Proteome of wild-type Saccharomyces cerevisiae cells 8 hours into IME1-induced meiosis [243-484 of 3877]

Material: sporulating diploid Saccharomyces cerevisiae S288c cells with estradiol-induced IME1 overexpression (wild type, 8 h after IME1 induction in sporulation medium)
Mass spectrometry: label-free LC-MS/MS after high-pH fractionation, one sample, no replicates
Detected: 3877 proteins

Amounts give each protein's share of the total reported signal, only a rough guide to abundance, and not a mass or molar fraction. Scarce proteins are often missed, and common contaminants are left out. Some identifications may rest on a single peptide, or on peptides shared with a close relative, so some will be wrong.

Rank,Symbol,Share (%)
243,YMR226C,0.097
244,RPL32,0.096
245,ATP3,0.096
246,GLR1,0.094
247,SDH1,0.094
248,BAT2,0.093
249,WTM1,0.093
250,TOM40,0.092
251,HOM2,0.092
252,DED81,0.092
253,ADH3,0.092
254,RPS14A,0.09
255,ALD3,0.09
256,GRE3,0.09
257,ARO2,0.089
258,COP1,0.089
259,ATP14,0.087
260,RPP2A,0.087
261,SGT2,0.087
262,ARC1,0.087
263,ACS2,0.086
264,TKL2,0.086
265,RPS27A,0.086
266,GPP1,0.086
267,LAT1,0.086
268,MDH3,0.086
269,XRN1,0.085
270,RPL17A,0.084
271,THR4,0.084
272,GCN1,0.083
273,FBP1,0.083
274,NOP56,0.082
275,BDH1,0.081
276,PDA1,0.081
277,FRS1,0.08
278,TRR1,0.08
279,RPL43A,0.08
280,SPE3,0.08
281,ABP1,0.08
282,TUF1,0.079
283,ADE13,0.079
284,PAB1,0.079
285,GSP1,0.078
286,RPS25B,0.078
287,VMA5,0.078
288,APE1,0.077
289,RPS10A,0.077
290,SER1,0.077
291,GUT2,0.077
292,ILV6,0.076
293,YCP4,0.076
294,GPH1,0.076
295,DPM1,0.075
296,LYS21,0.075
297,GCD11,0.075
298,PMI40,0.075
299,FRD1,0.074
300,CRC1,0.073
301,GCV1,0.073
302,CAM1,0.073
303,SHM1,0.073
304,NEW1,0.072
305,STI1,0.072
306,TRX2,0.072
307,SUC2,0.071
308,YMR099C,0.07
309,CYB2,0.07
310,GVP36,0.07
311,PYC1,0.07
312,ILV1,0.069
313,ATP5,0.068
314,ACB1,0.068
315,SNU13,0.068
316,TUB1,0.068
317,RPL30,0.067
318,ATP4,0.067
319,ATP18,0.066
320,EGD1,0.066
321,SEC24,0.066
322,YNR034W-A,0.066
323,IMD3,0.065
324,GDH2,0.065
325,GDI1,0.065
326,ARB1,0.065
327,ARP2,0.064
328,FUN12,0.064
329,ERG20,0.064
330,YAT1,0.064
331,GSY2,0.063
332,ADE2,0.063
333,ATP7,0.063
334,CCT8,0.063
335,ERG6,0.063
336,RPL21A,0.063
337,FOX2,0.063
338,RPG1,0.062
339,VTC4,0.062
340,HTB1,0.062
341,AMS1,0.061
342,MMF1,0.061
343,RPS15,0.06
344,PRT1,0.06
345,SCL1,0.059
346,FRS2,0.059
347,YDJ1,0.059
348,ASN1,0.058
349,RTN1,0.058
350,PRD1,0.058
351,ZUO1,0.058
352,AIM2,0.057
353,YHR020W,0.057
354,QCR7,0.057
355,PRE5,0.057
356,TRP2,0.057
357,ADE16,0.057
358,SAC6,0.056
359,GDH3,0.056
360,SIS1,0.056
361,RDL1,0.056
362,BAT1,0.056
363,GFA1,0.055
364,CPR5,0.055
365,SBA1,0.055
366,SPT16,0.055
367,YPR1,0.054
368,HSP82,0.054
369,YMR315W,0.054
370,HSP10,0.053
371,NCP1,0.053
372,GGC1,0.053
373,CPR6,0.053
374,REE1,0.053
375,RPN2,0.053
376,AGX1,0.052
377,HYR1,0.052
378,SEC53,0.052
379,ATP17,0.052
380,PCS60,0.052
381,HMF1,0.051
382,AIP1,0.051
383,NOP58,0.051
384,ATP16,0.051
385,RRP5,0.051
386,OYE2,0.051
387,SEC23,0.05
388,MES1,0.05
389,SEC31,0.05
390,RNR2,0.05
391,RPN1,0.05
392,TYS1,0.05
393,PDH1,0.05
394,PRE7,0.05
395,SBP1,0.05
396,RIP1,0.05
397,SSE2,0.049
398,BFR1,0.049
399,BGL2,0.049
400,UGA1,0.049
401,ADY2,0.049
402,TMA19,0.049
403,TCB3,0.049
404,LYS12,0.049
405,PRO2,0.049
406,GCN20,0.048
407,LAP3,0.048
408,ETR1,0.048
409,HTA1,0.048
410,PRE9,0.048
411,ABF2,0.048
412,RPA190,0.047
413,SAR1,0.047
414,SEC21,0.047
415,EGD2,0.047
416,RPP1B,0.047
417,KGD2,0.047
418,RPT3,0.047
419,PFY1,0.047
420,TOM70,0.046
421,PHB1,0.046
422,NIP1,0.046
423,CCT4,0.046
424,ADE1,0.046
425,ARO3,0.046
426,HHT1,0.046
427,SAM1,0.046
428,PUT2,0.045
429,SEC27,0.045
430,YAT2,0.045
431,EMI2,0.045
432,KAP95,0.045
433,GRE2,0.045
434,GCY1,0.045
435,GLN4,0.045
436,PET10,0.045
437,TFS1,0.044
438,DCS2,0.044
439,RPO21,0.044
440,COX4,0.044
441,YNL208W,0.044
442,ARP3,0.043
443,DLD1,0.043
444,MET5,0.043
445,ARG1,0.043
446,MRP8,0.043
447,RPS28B,0.042
448,RVB1,0.042
449,TIF3,0.042
450,RIM4,0.042
451,AIM45,0.042
452,SUP35,0.042
453,HBT1,0.042
454,AAC1,0.042
455,BCY1,0.042
456,PUP2,0.041
457,GRX1,0.041
458,RPL6A,0.041
459,SOL4,0.041
460,HIS1,0.041
461,ALO1,0.041
462,GRX2,0.041
463,HTS1,0.04
464,VMA13,0.04
465,AIM9,0.04
466,RPS29A,0.04
467,GET3,0.04
468,DCS1,0.04
469,SUI2,0.04
470,MET3,0.04
471,RGI1,0.04
472,SER33,0.039
473,ARF1,0.039
474,CCT3,0.039
475,PHB2,0.039
476,CCT6,0.039
477,CBF5,0.039
478,PIM1,0.039
479,BBC1,0.039
480,RIB4,0.039
481,VMA4,0.039
482,LYS1,0.039
483,SRV2,0.039
484,PUB1,0.039